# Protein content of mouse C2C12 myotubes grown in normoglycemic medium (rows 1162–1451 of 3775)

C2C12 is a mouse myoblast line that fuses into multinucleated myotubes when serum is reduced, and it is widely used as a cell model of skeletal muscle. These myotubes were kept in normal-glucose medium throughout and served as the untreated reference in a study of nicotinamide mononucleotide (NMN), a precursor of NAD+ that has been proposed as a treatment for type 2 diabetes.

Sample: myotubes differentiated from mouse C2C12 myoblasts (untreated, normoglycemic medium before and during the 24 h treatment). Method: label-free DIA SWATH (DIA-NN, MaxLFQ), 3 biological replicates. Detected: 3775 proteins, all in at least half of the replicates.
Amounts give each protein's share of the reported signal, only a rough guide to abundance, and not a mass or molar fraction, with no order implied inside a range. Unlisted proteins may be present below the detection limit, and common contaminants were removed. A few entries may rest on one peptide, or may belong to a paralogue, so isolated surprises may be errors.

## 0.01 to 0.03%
symbol,name
Aacs,Acetoacetyl-CoA synthetase
Aars1,"Alanine--tRNA ligase, cytoplasmic"
Abcf1,ATP-binding cassette sub-family F member 1
Acbd3,Golgi resident protein GCP60
Acot13,Acyl-coenzyme A thioesterase 13
Acsf2,"Medium-chain acyl-CoA ligase ACSF2, mitochondrial"
Adh7,All-trans-retinol dehydrogenase [NAD(+)] ADH7
Adprh,ADP-ribosylhydrolase ARH1
Aimp1,Aminoacyl tRNA synthase complex-interacting multifunctional protein 1
Aimp2,Aminoacyl tRNA synthase complex-interacting multifunctional protein 2
Aip,AH receptor-interacting protein
Ak3,"GTP:AMP phosphotransferase AK3, mitochondrial"
Alad,Delta-aminolevulinic acid dehydratase
Aldh9a1,4-trimethylaminobutyraldehyde dehydrogenase
Alox5,Polyunsaturated fatty acid 5-lipoxygenase
Alyref,THO complex subunit 4
Amacr,Alpha-methylacyl-CoA racemase
Ap1b1,AP-1 complex subunit beta-1
Ap2a1,AP-2 complex subunit alpha-1
Apeh,Acylamino-acid-releasing enzyme
Api5,Apoptosis inhibitor 5
Apip,Methylthioribulose-1-phosphate dehydratase
Arf6,ADP-ribosylation factor 6
Arfip1,Arfaptin-1
Arhgef2,Rho guanine nucleotide exchange factor 2
Arl8b,ADP-ribosylation factor-like protein 8B
Atp2a3,Sarcoplasmic/endoplasmic reticulum calcium ATPase 3
Atp2b4,Plasma membrane calcium-transporting ATPase 4
Atp5if1,"ATPase inhibitor, mitochondrial"
Atp5mk,"ATP synthase F(0) complex subunit k, mitochondrial"
Atp6v0d1,V-type proton ATPase subunit d 1
Atp6v1e1,V-type proton ATPase subunit E 1
Bag2,BAG family molecular chaperone regulator 2
Btf3,Transcription factor BTF3
Bub3,Mitotic checkpoint protein BUB3
Ca3,Carbonic anhydrase 3
Cacna2d1,Voltage-dependent calcium channel subunit alpha-2/delta-1
Camk2d,Calcium/calmodulin-dependent protein kinase type II subunit delta
Capn1,Calpain-1 catalytic subunit
Caprin1,Caprin-1
Cavin2,Caveolae-associated protein 2
Cavin4,Caveolae-associated protein 4
Cbr1,Carbonyl reductase [NADPH] 1
Cbr3,Carbonyl reductase [NADPH] 3
Cebpb,CCAAT/enhancer-binding protein beta
Celf2,CUGBP Elav-like family member 2
Chchd2,Coiled-coil-helix-coiled-coil-helix domain-containing protein 2
Col1a2,Collagen alpha-2(I) chain
Col6a2,Collagen alpha-2(VI) chain
Colgalt1,Procollagen galactosyltransferase 1
Comt,Catechol O-methyltransferase
Cops5,COP9 signalosome complex subunit 5
Cox5b,"Cytochrome c oxidase subunit 5B, mitochondrial"
Csde1,Cold shock domain-containing protein E1
Ctps1,CTP synthase 1
Cul5,Cullin-5
Cuta,Protein CutA
Cybc1,Cytochrome b-245 chaperone 1
Cyfip1,Cytoplasmic FMR1-interacting protein 1
Cyrib,CYFIP-related Rac1 interactor B
Dag1,Dystroglycan 1
Dcps,m7GpppX diphosphatase
Dctn1,Dynactin subunit 1
Dctn3,Dynactin subunit 3
Ddi2,Protein DDI1 homolog 2
Ddx18,ATP-dependent RNA helicase DDX18
Ddx19a,ATP-dependent RNA helicase DDX19A
Ddx39a,ATP-dependent RNA helicase DDX39A
Dennd10,DENN domain-containing protein 10
Dnaja1,DnaJ homolog subfamily A member 1
Dnajb11,DnaJ homolog subfamily B member 11
Dnajc11,DnaJ homolog subfamily C member 11
Dnajc3,DnaJ homolog subfamily C member 3
Dnajc8,DnaJ homolog subfamily C member 8
Dnm2,Dynamin-2
Dnm3,Dynamin-3
Dock6,Dedicator of cytokinesis protein 6
Dock7,Dedicator of cytokinesis protein 7
Dpy30,Protein dpy-30 homolog
Drg2,Developmentally-regulated GTP-binding protein 2
Ebp,"3-beta-hydroxysteroid-Delta(8),Delta(7)-isomerase"
Eci1,"Enoyl-CoA delta isomerase 1, mitochondrial"
Edc4,Enhancer of mRNA-decapping protein 4
Ehd2,EH domain-containing protein 2
Eif3g,Eukaryotic translation initiation factor 3 subunit G
Eif3h,Eukaryotic translation initiation factor 3 subunit H
Eif3i,Eukaryotic translation initiation factor 3 subunit I
Eif5,Eukaryotic translation initiation factor 5
Eif5b,Eukaryotic translation initiation factor 5B
Emc1,ER membrane protein complex subunit 1
Enpp1,Ectonucleotide pyrophosphatase/phosphodiesterase family member 1
Enpp3,Ectonucleotide pyrophosphatase/phosphodiesterase family member 3
Epb41l3,Band 4.1-like protein 3
Ero1a,ERO1-like protein alpha
Esyt2,Extended synaptotagmin-2
Etfdh,"Electron transfer flavoprotein-ubiquinone oxidoreductase, mitochondrial"
Ethe1,"Persulfide dioxygenase ETHE1, mitochondrial"
Exoc4,Exocyst complex component 4
Fah,Fumarylacetoacetase
Fam114a1,Protein Noxp20
FAM120A,Constitutive coactivator of PPAR-gamma-like protein 1
Fdxr,"NADPH:adrenodoxin oxidoreductase, mitochondrial"
Fez2,Fasciculation and elongation protein zeta-2
Fhod1,FH1/FH2 domain-containing protein 1
Fntb,Protein farnesyltransferase subunit beta
Gapvd1,GTPase-activating protein and VPS9 domain-containing protein 1
Gart,Trifunctional purine biosynthetic protein adenosine-3
Gbp4,Guanylate-binding protein 4
Gcn1,Stalled ribosome sensor GCN1
Gga1,ADP-ribosylation factor-binding protein GGA1
Git1,ARF GTPase-activating protein GIT1
Glb1,Beta-galactosidase
Gls,"Glutaminase kidney isoform, mitochondrial"
Gmds,"GDP-mannose 4,6 dehydratase"
Gna11,Guanine nucleotide-binding protein subunit alpha-11
Gng2,Guanine nucleotide-binding protein G(I)/G(S)/G(O) subunit gamma-2
Gpx4,Phospholipid hydroperoxide glutathione peroxidase GPX4
Gsr,"Glutathione reductase, mitochondrial"
Gss,Glutathione synthetase
Gstm5,Glutathione S-transferase Mu 5
Gtpbp4,GTP-binding protein 4
Hdhd2,Haloacid dehalogenase-like hydrolase domain-containing protein 2
Hexb,Beta-hexosaminidase subunit beta
Hsd17b12,Very-long-chain 3-oxoacyl-CoA reductase
Ide,Insulin-degrading enzyme
Idi1,Isopentenyl-diphosphate Delta-isomerase 1
Ier3ip1,Immediate early response 3-interacting protein 1
Ifit3,Interferon-induced protein with tetratricopeptide repeats 3
Ifitm3,Interferon-induced transmembrane protein 3
Igfbp7,Insulin-like growth factor-binding protein 7
Ilk,Scaffold protein ILK
Inf2,Inverted formin-2
Isoc1,Isochorismatase domain-containing protein 1
Itpa,Inosine triphosphate pyrophosphatase
Ivd,"Isovaleryl-CoA dehydrogenase, mitochondrial"
Jpt1,Jupiter microtubule associated homolog 1
Kif21b,Kinesin-like protein KIF21B
Kif27,Kinesin-like protein KIF27
Klc1,Kinesin light chain 1
Klhl40,Kelch-like protein 40
Kpna2,Importin subunit alpha-1
Lamp1,Lysosome-associated membrane glycoprotein 1
Ldhb,L-lactate dehydrogenase B chain
Lgals3bp,Galectin-3-binding protein
Lgals9,Galectin-9
Lnpep,Leucyl-cystinyl aminopeptidase
Lsm6,U6 snRNA-associated Sm-like protein LSm6
Lxn,Latexin
Ly6a,Lymphocyte antigen 6A-2/6E-1
Macf1,
Man2a1,Alpha-mannosidase 2
Map2k4,Dual specificity mitogen-activated protein kinase kinase 4
Mb,Myoglobin
Mcm5,DNA replication licensing factor MCM5
Mcm7,DNA replication licensing factor MCM7
Me1,NADP-dependent malic enzyme
Med12l,Mediator of RNA polymerase II transcription subunit 12-like protein
Metap1,Methionine aminopeptidase 1
Mgst3,"Glutathione S-transferase 3, mitochondrial"
Mpst,3-mercaptopyruvate sulfurtransferase
Mrpl12,Large ribosomal subunit protein bL12m
Mrpl45,Large ribosomal subunit protein mL45
Mustn1,Musculoskeletal embryonic nuclear protein 1
Mxra7,Matrix-remodeling-associated protein 7
Mydgf,Myeloid-derived growth factor
Myef2,Myelin expression factor 2
Myg1,MYG1 exonuclease
Myh14,Myosin-14
Myo18a,Unconventional myosin-XVIIIa
Nans,N-acetylneuraminate-9-phosphate synthase
Nasp,Nuclear autoantigenic sperm protein
Ndrg3,Protein NDRG3
Ndufa2,NADH dehydrogenase [ubiquinone] 1 alpha subcomplex subunit 2
Ndufa8,NADH dehydrogenase [ubiquinone] 1 alpha subcomplex subunit 8
Ndufa9,"NADH dehydrogenase [ubiquinone] 1 alpha subcomplex subunit 9, mitochondrial"
Ndufs8,"NADH dehydrogenase [ubiquinone] iron-sulfur protein 8, mitochondrial"
Nenf,Neudesin
Nfs1,Cysteine desulfurase
Nipsnap2,Protein NipSnap homolog 2
Nrdc,Nardilysin
Nsdhl,"Sterol-4-alpha-carboxylate 3-dehydrogenase, decarboxylating"
Nsfl1c,NSFL1 cofactor p47
Nucb2,Nucleobindin-2
Nucks1,Nuclear ubiquitous casein and cyclin-dependent kinase substrate 1
Nudcd3,NudC domain-containing protein 3
Nudt9,"ADP-ribose pyrophosphatase, mitochondrial"
Nup85,Nuclear pore complex protein Nup85
Obsl1,Obscurin-like protein 1
Paip1,Polyadenylate-binding protein-interacting protein 1
Pals2,Protein PALS2
Parp3,Protein mono-ADP-ribosyltransferase PARP3
Pcyox1,Prenylcysteine oxidase 1
Pdap1,28 kDa heat- and acid-stable phosphoprotein
Pdcd10,Programmed cell death protein 10
Pdcd5,Programmed cell death protein 5
Pdgfrb,Platelet-derived growth factor receptor beta
Pea15,Astrocytic phosphoprotein PEA-15
Pepd,Xaa-Pro dipeptidase
Pex19,Peroxisomal biogenesis factor 19
Pfas,Phosphoribosylformylglycinamidine synthase
Pfdn1,Prefoldin subunit 1
Pfdn2,Prefoldin subunit 2
Pgpep1,Pyroglutamyl-peptidase 1
Pitrm1,"Presequence protease, mitochondrial"
Plaa,Phospholipase A-2-activating protein
Plin2,Perilipin-2
Plod1,"Procollagen-lysine,2-oxoglutarate 5-dioxygenase 1"
Plpbp,Pyridoxal phosphate homeostasis protein
Pml,Protein PML
Pmpca,Mitochondrial-processing peptidase subunit alpha
Pmpcb,Mitochondrial-processing peptidase subunit beta
Ppic,Peptidyl-prolyl cis-trans isomerase C
Praf2,PRA1 family protein 2
Preb,Guanine nucleotide-exchange factor SEC12
Prkaca,cAMP-dependent protein kinase catalytic subunit alpha
Prkar2b,cAMP-dependent protein kinase type II-beta regulatory subunit
Prmt5,Protein arginine N-methyltransferase 5
Prune2,Protein prune homolog 2
Psmd7,26S proteasome non-ATPase regulatory subunit 7
Psmd9,26S proteasome non-ATPase regulatory subunit 9
Pspc1,Paraspeckle component 1
Pycr2,Pyrroline-5-carboxylate reductase 2
Pygb,"Glycogen phosphorylase, brain form"
Pygm,"Glycogen phosphorylase, muscle form"
Rab14,Ras-related protein Rab-14
Rai14,Ankycorbin
Rbm25,RNA-binding protein 25
Rbm39,RNA-binding protein 39
Rhoa,Transforming protein RhoA
Rock2,Rho-associated protein kinase 2
Rpl28,Large ribosomal subunit protein eL28
Rpl37a,Large ribosomal subunit protein eL43
Rras,Ras-related protein R-Ras
Rtl5,Retrotransposon Gag-like protein 5
Sacm1l,Phosphatidylinositol-3-phosphatase SAC1
Safb,Scaffold attachment factor B1
Sap30bp,SAP30-binding protein
Sec11a,Signal peptidase complex catalytic subunit SEC11A
Selenof,Selenoprotein F
Septin4,Septin-4
Sf3a3,Splicing factor 3A subunit 3
Sf3b1,Splicing factor 3B subunit 1
Slc2a1,"Solute carrier family 2, facilitated glucose transporter member 1"
Slc30a7,Zinc transporter 7
Smarcc2,SWI/SNF complex subunit SMARCC2
Snrpa,U1 small nuclear ribonucleoprotein A
Snrpa1,U2 small nuclear ribonucleoprotein A'
Sntb2,Beta-2-syntrophin
Snx4,Sorting nexin-4
Sorbs2,Sorbin and SH3 domain-containing protein 2
Spag9,C-Jun-amino-terminal kinase-interacting protein 4
Spcs3,Signal peptidase complex subunit 3
Srp68,Signal recognition particle subunit SRP68
Srsf10,Serine/arginine-rich splicing factor 10
Stat3,Signal transducer and activator of transcription 3
Stoml2,"Stomatin-like protein 2, mitochondrial"
Synpo2l,Synaptopodin 2-like protein
Tbca,Tubulin-specific chaperone A
Tecr,Very-long-chain enoyl-CoA reductase
Tgm2,Protein-glutamine gamma-glutamyltransferase 2
Thbs1,Thrombospondin-1
Timm50,Mitochondrial import inner membrane translocase subunit TIM50
Tle5,TLE family member 5
Tln2,Talin-2
Tm9sf4,Transmembrane 9 superfamily member 4
Tmco1,Calcium load-activated calcium channel
Tmem11,"Transmembrane protein 11, mitochondrial"
Tmem33,Transmembrane protein 33
Tmsb10,Thymosin beta-10
Tnnc2,"Troponin C, skeletal muscle"
Tomm70,Mitochondrial import receptor subunit TOM70
Tpp1,Tripeptidyl-peptidase 1
Tpr,Nucleoprotein TPR
Tsn,Translin
Twf2,Twinfilin-2
Uba3,NEDD8-activating enzyme E1 catalytic subunit
Ube2z,Ubiquitin-conjugating enzyme E2 Z
Uchl3,Ubiquitin carboxyl-terminal hydrolase isozyme L3
Uchl5,Ubiquitin carboxyl-terminal hydrolase isozyme L5
Uqcrb,Cytochrome b-c1 complex subunit 7
Usp15,Ubiquitin carboxyl-terminal hydrolase 15
Vbp1,Prefoldin subunit 3
Vps36,Vacuolar protein-sorting-associated protein 36
Vps4b,Vacuolar protein sorting-associated protein 4B
Vps51,Vacuolar protein sorting-associated protein 51 homolog
Vta1,Vacuolar protein sorting-associated protein VTA1 homolog
Wnk1,Serine/threonine-protein kinase WNK1
Zbp1,Z-DNA-binding protein 1
Zmpste24,CAAX prenyl protease 1 homolog
Znf207,BUB3-interacting and GLEBS motif-containing protein ZNF207